**Escherichia coli dgt – Deoxyguanosinetriphosphate triphosphohydrolase [P15723]**

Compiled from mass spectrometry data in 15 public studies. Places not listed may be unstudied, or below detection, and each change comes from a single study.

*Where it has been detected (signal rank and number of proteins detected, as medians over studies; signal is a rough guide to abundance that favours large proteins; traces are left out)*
biofilm | #1300 of 2400 (1 study)
cultured cells | #1400 of 2400 (12 studies, middle half 1200 to 1500)
cultured cells (Escherichia coli with Escherichia virus T7) | #1600 of 2700 (1 study)
cultured cells (Escherichia coli with Escherichia phage hildybeyeler) | #1600 of 2400 (1 study)

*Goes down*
editing-deficient IleRS vs wild-type IleRS, both with clpB deletion and valine added, in Escherichia coli K-12 cells: 1.9-fold (n=4)
editing-deficient IleRS vs wild-type IleRS, both with clpB deletion and norvaline added, in Escherichia coli K-12 cells: 1.6-fold (n=4)
valine added vs no addition, editing-deficient IleRS with clpB deletion, in Escherichia coli K-12 cells: 1.7-fold (n=4)
valine added vs no addition, editing-deficient IleRS, in Escherichia coli K-12 cells: 1.8-fold (n=4)